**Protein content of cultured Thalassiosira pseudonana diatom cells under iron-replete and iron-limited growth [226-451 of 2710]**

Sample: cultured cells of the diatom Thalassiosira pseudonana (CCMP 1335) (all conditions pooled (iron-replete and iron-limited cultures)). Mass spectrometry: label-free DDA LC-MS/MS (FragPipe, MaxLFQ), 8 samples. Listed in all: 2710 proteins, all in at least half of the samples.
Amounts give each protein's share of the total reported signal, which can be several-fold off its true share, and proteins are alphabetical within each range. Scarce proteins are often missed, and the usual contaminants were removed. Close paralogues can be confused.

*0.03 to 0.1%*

| symbol | accession | name |
| --- | --- | --- |
| ACC | B5YMF5 | acetyl-CoA carboxylase |
| ACS1 | B8BRF3 | Long-chain-fatty-acid--CoA ligase |
| AGPR | B8BUF7 | N-acetyl-gamma-glutamyl-phosphate reductase, urea cycle |
| ARF3 | B8BS84 | ADP-ribosylation factor |
| ASA | B8CCA0 | Aspartate-ammonia ligase |
| atp8 | Q3S296 | ATPase subunit 8 |
| B6RD06 | B6RD06 | Death-specific protein 1 |
| chlI | A0T0S0 | Mg-protoporphyrin IX chelatase |
| EAR1 | B8BXA1 | Enoyl-reductase |
| FCP_1 | B8CGD3 | Uncharacterized protein |
| GDCH | B8C5A8 | Glycine cleavage system H protein |
| GDCT | B8C809 | Aminomethyltransferase |
| GLNA | B8CFZ9 | Glutamine synthetase |
| Lhca6 | B8BYV3 | Member of fucoxanthin chlorophyll a/c family, lhca clade |
| Lhcr11 | B8BU33 | Fucoxanthin chlorophyll a/c light-harvesting protein |
| Lhcr12 | B8BU32 | Fucoxanthin chlorophyll a/c protein |
| LSM5 | B8BRR0 | U6 snRNA-associated Sm-like protein LSm5 |
| LSM8 | B5YNY4 | U6 snRNA-associated Sm-like protein LSm8 |
| PbgD | B8CA57 | hydroxymethylbilane synthase |
| pcna | B8BWU2 | Proliferating cell nuclear antigen |
| petD | A0T0T7 | Cytochrome b6-f complex subunit 4 |
| PFK2 | B8BZ41 | Pyrophosphate--fructose 6-phosphate 1-phosphotransferase |
| PGAM2 | B8BZ70 | Phosphoglycerate mutase |
| PGK1 | B8BXW2 | Phosphoglycerate kinase |
| PGK3 | B8LCH6 | Phosphoglycerate kinase |
| PPI2 | B8BW79 | Peptidyl-prolyl cis-trans isomerase |
| psaB | A0T0M9 | Photosystem I P700 chlorophyll a apoprotein A2 |
| psaD | A0T0T5 | Photosystem I reaction center subunit II |
| psaL | A0T0U5 | Photosystem I reaction center subunit XI |
| RL10 | B8C3Y3 | RL10, ribosomal protein 10 60S large ribosomal subunit |
| RL11A | B8BZ86 | 50S ribosomal protein L5, chloroplastic |
| RL12 | B8BTS3 | RL12, ribosomal protein 11 60S large ribosomal subunit |
| RL13A | B8C0R3 | RL13A, ribosomal protein 13A 60S large ribosomal subunit |
| RL13e | B8C0K6 | 60S ribosomal protein L13 |
| RL14 | B8BUA7 | RL14, ribosomal protein 14 60S large ribosomal subunit |
| RL18a | B8BZG7 | 60S ribosomal protein L18a |
| RL23a | B8C438 | RL23a, ribosomal protein 23a 60S large ribosomal subunit |
| RL24 | B8BXX5 | RL24, ribosomal protein 24 60S large ribosomal subunit |
| RL3 | B5YMS4 | RL3, ribosomal protein 3, 60S large ribosomal subunit |
| RL38 | B8BTA6 | RL38, ribosomal protein 38 60S large ribosomal subunit |
| RL5 | B5YLN7 | RL5, ribosomal protein 5, 60S large ribosomal subunit |
| RL6 | B8CBR7 | 60S ribosomal protein L6 |
| RL7 | B8BV47 | RL7, ribosomal protein 7 |
| RL9 | B8BVQ0 | RL9, ribosomal protein 9 |
| rpl21 | A0T0V6 | Large ribosomal subunit protein bL21c |
| rps2 | A0T0Q8 | Small ribosomal subunit protein uS2c |
| rps7 | A0T0Z9 | Small ribosomal subunit protein uS7c |
| RS11 | B8C1P3 | RS11, ribosomal protein 11 40S small ribosomal subunit |
| RS16 | B8BZD7 | RS16, ribosomal protein 16 40S small ribosomal subunit |
| RS18 | B8BTA9 | RS18, ribosomal protein 18 40S small ribosomal subunit |
| RS26 | B8C5Y3 | 40S ribosomal protein S26 |
| RS4 | B8BVV7 | 40S ribosomal protein S4 |
| RS5 | B8CC69 | RS5, ribosomal protein 5 |
| RS6 | B8CCL8 | 40S ribosomal protein S6 |
| RS7 | B8BUN1 | 40S ribosomal protein S7 |
| RS8 | B8CB96 | 40S ribosomal protein S8 |
| RS9 | B8C1H2 | RS9, ribosomal protein 9 |
| SQDB1 | B8C7K5 | Sulfolipid biosynthesis protein |
| THAOC_10816 | K0TC24 | Cation-transporting P-type ATPase C-terminal domain-containing protein |
| THAPSDRAFT_1049 | B8BT70 | Oxidoreductase |
| THAPSDRAFT_10647 | B8CE49 | Uncharacterized protein |
| THAPSDRAFT_1093 | B8BPY6 | Limiting CO2-inducible protein B/C beta carbonyic anhydrase domain-containing protein |
| THAPSDRAFT_11169 | B8LD93 | Transmembrane protein |
| THAPSDRAFT_11789 | B8CFJ8 | Uncharacterized protein |
| THAPSDRAFT_12171 | B8CGN6 | Uncharacterized protein |
| THAPSDRAFT_1219 | B8BQA8 | Plastid lipid-associated protein/fibrillin conserved domain-containing protein |
| THAPSDRAFT_1339 | B8BQN0 | Uncharacterized protein |
| THAPSDRAFT_1512 | B8BR59 | Uncharacterized protein |
| THAPSDRAFT_16169 | B8C5Q0 | Dehydrogenase E1 component domain-containing protein |
| THAPSDRAFT_1738 | B8BRT2 | ATP-dependent Clp protease proteolytic subunit |
| THAPSDRAFT_1786 | B8BRY1 | Diatom pyrenoid component 2 domain-containing protein |
| THAPSDRAFT_18503 | B8C7E0 | Thioredoxin domain-containing protein |
| THAPSDRAFT_1896 | B8BS85 | Uncharacterized protein |
| THAPSDRAFT_1954 | B8BSE2 | Uncharacterized protein |
| THAPSDRAFT_20223 | B8CAB9 | RRM domain-containing protein |
| THAPSDRAFT_20671 | B8BQ00 | Uncharacterized protein |
| THAPSDRAFT_20804 | B8BQS1 | CP12 domain-containing protein |
| THAPSDRAFT_20923 | B8BRH8 | DUF1279 domain-containing protein |
| THAPSDRAFT_21058 | B8BSB4 | Uncharacterized protein |
| THAPSDRAFT_21161 | B8BTM9 | SSD domain-containing protein |
| THAPSDRAFT_21517 | B8BVP1 | NAD(P)-binding domain-containing protein |
| THAPSDRAFT_21592 | B8BWS1 | WSC domain-containing protein |
| THAPSDRAFT_2171 | B8BTK8 | EF-hand domain-containing protein |
| THAPSDRAFT_21710 | B8BXJ7 | Uncharacterized protein |
| THAPSDRAFT_21821 | B8BY66 | Uncharacterized protein |
| THAPSDRAFT_21972 | B8BW74 | Gfo/Idh/MocA-like oxidoreductase N-terminal domain-containing protein |
| THAPSDRAFT_21978 | B8BW88 | Aspartate/glutamate/uridylate kinase domain-containing protein |
| THAPSDRAFT_22016 | B8BWG8 | ABC transporter |
| THAPSDRAFT_22027 | B8BWJ6 | Transmembrane protein |
| THAPSDRAFT_22315 | B8BZM6 | Uncharacterized protein |
| THAPSDRAFT_22388 | B8C020 | Transmembrane protein |
| THAPSDRAFT_22430 | B8C0B7 | SOUL heme-binding protein |
| THAPSDRAFT_22483 | B8C0M3 | Uncharacterized protein |
| THAPSDRAFT_225 | B8BSB1 | Ribosome recycling factor domain-containing protein |
| THAPSDRAFT_22521 | B8C1M5 | Uncharacterized protein |
| THAPSDRAFT_22547 | B8C1S0 | Uncharacterized protein |
| THAPSDRAFT_22565 | B8C1V2 | Major facilitator superfamily (MFS) profile domain-containing protein |
| THAPSDRAFT_22709 | B8C2R2 | Uncharacterized protein |
| THAPSDRAFT_22734 | B8C2W5 | Uncharacterized protein |
| THAPSDRAFT_22860 | B8C3K6 | Uncharacterized protein |
| THAPSDRAFT_22869 | B8C3M4 | VPS9 domain-containing protein |
| THAPSDRAFT_22899 | B8C3T2 | Uncharacterized protein |
| THAPSDRAFT_23024 | B8C5C2 | Uncharacterized protein |
| THAPSDRAFT_2311 | B8BU02 | Uncharacterized protein |
| THAPSDRAFT_23205 | B8C429 | Uncharacterized protein |
| THAPSDRAFT_23249 | B8C4C5 | NADH dehydrogenase [ubiquinone] iron-sulfur protein 4, mitochondrial |
| THAPSDRAFT_2343 | B8BU34 | Secreted protein |
| THAPSDRAFT_23668 | B8C6E4 | Uncharacterized protein |
| THAPSDRAFT_23837 | B8C7D4 | Glutaredoxin domain-containing protein |
| THAPSDRAFT_24034 | B8C8H0 | Uncharacterized protein |
| THAPSDRAFT_24060 | B8C8L8 | Gfo/Idh/MocA-like oxidoreductase N-terminal domain-containing protein |
| THAPSDRAFT_24097 | B8C8Y1 | UDENN domain-containing protein |
| THAPSDRAFT_24506 | B8CAF5 | Uncharacterized protein |
| THAPSDRAFT_24564 | B8CAS8 | Uncharacterized protein |
| THAPSDRAFT_24653 | B8CBC6 | Uncharacterized protein |
| THAPSDRAFT_25042 | B8CDL6 | AMP-dependent synthetase/ligase domain-containing protein |
| THAPSDRAFT_25124 | B8LCG8 | RRM domain-containing protein |
| THAPSDRAFT_25206 | B8CDW2 | EF-hand domain-containing protein |
| THAPSDRAFT_25281 | B8CE88 | NAD(P)-binding domain-containing protein |
| THAPSDRAFT_25662 | B8CF00 | Uncharacterized protein |
| THAPSDRAFT_25787 | B8CFY7 | NAD(P)-binding domain-containing protein |
| THAPSDRAFT_25839 | B8CG96 | Uncharacterized protein |
| THAPSDRAFT_26063 | B8BQ72 | Guanine nucleotide binding protein beta subunit-like protein |
| THAPSDRAFT_261904 | B8BYS9 | Ubiquinol-cytochrome-c reductase-like protein |
| THAPSDRAFT_262083 | B8C1A4 | ABC cassette-containing protein |
| THAPSDRAFT_26224 | B8C0Q3 | Prohibitin |
| THAPSDRAFT_262506 | B8C2R7 | PBP domain-containing protein |
| THAPSDRAFT_263354 | B8C6K7 | Urease accessory protein |
| THAPSDRAFT_264111 | B8CC16 | Thioredoxin domain-containing protein |
| THAPSDRAFT_267952 | B8BPW0 | Cell division cycle protein 48 |
| THAPSDRAFT_268160 | B8BTC7 | Band 7 domain-containing protein |
| THAPSDRAFT_269148 | B8C469 | Translation factor tu domain 2 |
| THAPSDRAFT_269348 | B8C6T9 | inorganic diphosphatase |
| THAPSDRAFT_269515 | B8C9K3 | WD40-repeat protein |
| THAPSDRAFT_26957 | B8BTM0 | J domain-containing protein |
| THAPSDRAFT_269616 | B8CA96 | Translation factor elongation factor ef-tu |
| THAPSDRAFT_269866 | B8LCI6 | Glutathione s-transferase |
| THAPSDRAFT_269908 | B8CE42 | Pyruvate carboxylase |
| THAPSDRAFT_270038 | B8CEU9 | Peptidase C14 caspase domain-containing protein |
| THAPSDRAFT_270306 | B8BWB1 | Ribulose-phosphate 3-epimerase |
| THAPSDRAFT_270308 | B8BUF2 | ribose-5-phosphate isomerase |
| THAPSDRAFT_270340 | B8BVG3 | Mg-protoporphyrin IX chelatase |
| THAPSDRAFT_270346 | B8BTK9 | Uroporphyrinogen decarboxylase |
| THAPSDRAFT_270365 | B8BZI8 | assimilatory sulfite reductase (ferredoxin) |
| THAPSDRAFT_27101 | B8BUM0 | 60S ribosomal protein L31 |
| THAPSDRAFT_28239 | B8C246 | Triosephosphate isomerase/glyceraldehyde-3-phosphate dehydrogenase |
| THAPSDRAFT_2892 | B8BVM7 | Elongation factor Ts 1, mitochondrial |
| THAPSDRAFT_29117 | B8C6R8 | Putative v-type h-ATPase subunit |
| THAPSDRAFT_29506 | B8C9U7 | Uncharacterized protein |
| THAPSDRAFT_31084 | B8BQ71 | 40S ribosomal protein S14 |
| THAPSDRAFT_3110 | B8BWU6 | Prolyl 4-hydroxylase alpha subunit domain-containing protein |
| THAPSDRAFT_3113 | B8BWU9 | PDZ domain-containing protein |
| THAPSDRAFT_31394 | B8BT02 | Aspartate aminotransferase |
| THAPSDRAFT_3153 | B8BWZ0 | Uncharacterized protein |
| THAPSDRAFT_31636 | B8BQI4 | glucose-6-phosphate 1-epimerase |
| THAPSDRAFT_32874 | B8BXP6 | Superoxide dismutase |
| THAPSDRAFT_33578 | B8C184 | Uncharacterized protein |
| THAPSDRAFT_33701 | B8BZ55 | DUF4079 domain-containing protein |
| THAPSDRAFT_34104 | B8C305 | peptidylprolyl isomerase |
| THAPSDRAFT_3418 | B8BXR1 | Uncharacterized protein |
| THAPSDRAFT_34810 | B8C4G1 | Calreticulin-like protein |
| THAPSDRAFT_36107 | B8C8S2 | Uncharacterized protein |
| THAPSDRAFT_36614 | B8LBN1 | diaminopimelate epimerase |
| THAPSDRAFT_36631 | B8LBN3 | Udp-n-acetylglucosamine pyrophosphorylase |
| THAPSDRAFT_37047 | B8CAX3 | RanGAP, ran-binding protein 1-like protein |
| THAPSDRAFT_37054 | B8CBC5 | Plant heme peroxidase family profile domain-containing protein |
| THAPSDRAFT_37126 | B8CBN8 | RRM domain-containing protein |
| THAPSDRAFT_37277 | B8CCH5 | peptidylprolyl isomerase |
| THAPSDRAFT_3733 | B8BYM0 | Glutaredoxin domain-containing protein |
| THAPSDRAFT_37628 | B8CDP0 | 40S ribosomal protein S12 |
| THAPSDRAFT_38925 | B8CGJ9 | 40S ribosomal protein S28 |
| THAPSDRAFT_40233 | B8C1C4 | Cold-shock DNA-binding domain-containing protein |
| THAPSDRAFT_40630 | B8C1Y2 | Band 7 domain-containing protein |
| THAPSDRAFT_40728 | B8C2N9 | V-type proton ATPase subunit a |
| THAPSDRAFT_41005 | B8C5P9 | Pyruvate dehydrogenase E1 component subunit beta |
| THAPSDRAFT_41632 | B8C7E4 | Peptidase A1 domain-containing protein |
| THAPSDRAFT_41697 | B8C830 | Thioredoxin |
| THAPSDRAFT_4270 | B8C1E3 | Phospholipid scramblase |
| THAPSDRAFT_42867 | B8LDW8 | Cytochrome c1 |
| THAPSDRAFT_43097 | B8CG63 | Importin subunit alpha |
| THAPSDRAFT_4382 | B8BZ46 | Thylakoid membrane protein |
| THAPSDRAFT_4516 | B8BZH8 | Uncharacterized protein |
| THAPSDRAFT_4783 | B8C0A2 | CENP-V/GFA domain-containing protein |
| THAPSDRAFT_4819 | B8C0D8 | Uncharacterized protein |
| THAPSDRAFT_4820 | B8C0D9 | Uncharacterized protein |
| THAPSDRAFT_4985 | B8C1M7 | Peptidase M10 metallopeptidase domain-containing protein |
| THAPSDRAFT_5026 | B8C1R6 | ATP synthase subunit gamma |
| THAPSDRAFT_5675 | B8C3K7 | Uncharacterized protein |
| THAPSDRAFT_649 | B8C8H3 | RNA helicase |
| THAPSDRAFT_6580 | B8C4Q7 | Uncharacterized protein |
| THAPSDRAFT_8086 | B8C8D3 | Uncharacterized protein |
| THAPSDRAFT_8164 | B8C8K8 | Uncharacterized protein |
| THAPSDRAFT_8524 | B8C9R3 | proton-translocating NAD(P)(+) transhydrogenase |
| THAPSDRAFT_8838 | B8LC69 | Uncharacterized protein |
| THAPSDRAFT_9434 | B8CBB4 | Peptidase S1 domain-containing protein |
| THAPSDRAFT_9511 | B8CBJ0 | Adenylate kinase |
| THAPSDRAFT_9716 | B8CC33 | RNA helicase |
| THAPSDRAFT_9795 | B8CCB3 | Uncharacterized protein |
| THAPSDRAFT_997 | B8BT16 | Ornithine carbamoyltransferase |
| THAPSDRAFT_9992 | B8CCV4 | H15 domain-containing protein |
| THAPSDRAFT_bd1154 | B8LE40 | Sugar phosphate transporter domain-containing protein |
| THAPSDRAFT_bd1772 | B8LE27 | RanBP2-type domain-containing protein |
| THAPSDRAFT_bd258 | B8LEE8 | Uncharacterized protein |
| THAPS_10823 | B5YLL5 | Desulfoferrodoxin ferrous iron-binding domain-containing protein |
| THAPS_23509 | B5YN98 | Uncharacterized protein |
| THAPS_23528 | B5YND5 | Rab-type small GTPase |
| THAPS_269961 | B5YM44 | 60S ribosomal protein L7a |
| THAPS_38207 | B5YLP6 | Uncharacterized protein |
| THAPS_6807 | B5YMJ1 | Uncharacterized protein |
| THAPS_6905 | B5YMT8 | Uncharacterized protein |
| THAPS_7037 | B5YN65 | NADP-dependent oxidoreductase domain-containing protein |
| THAPS_7153 | B5YNH6 | Uncharacterized protein |
| TPI1 | B8C5E1 | Triosephosphate isomerase |
| TPI3 | B8C8U5 | Triosephosphate isomerase |
| TpSec4b | B8BY77 | Rab-type small G protein |
| Tpt2 | B8C698 | Triose or hexose phosphate/phosphate translocator |
| Tpt3 | B8BSB3 | Sugar phosphate transporter domain-containing protein |
| TUB1 | B8C832 | Tubulin alpha chain |
| VAT1 | B8C0L1 | Vacuolar proton pump subunit B |
| VAT2 | B8CBV3 | H(+)-transporting two-sector ATPase |
| ycf3 | A0T0R5 | Photosystem I assembly protein Ycf3 |
| ycf4 | A0T0U3 | Photosystem I assembly protein Ycf4 |

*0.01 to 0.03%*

| gene name | accession | protein name |
| --- | --- | --- |
| THAPSDRAFT_24708 | B8CBQ3 | Uncharacterized protein |
| THAPSDRAFT_5225 | B8C2B6 | Nucleoporin NSP1-like C-terminal domain-containing protein |
| THAPSDRAFT_bd1765 | B8LE17 | Limiting CO2-inducible protein B/C beta carbonyic anhydrase domain-containing protein |
| THAPSDRAFT_bd856 | B8LEF7 | Uncharacterized protein |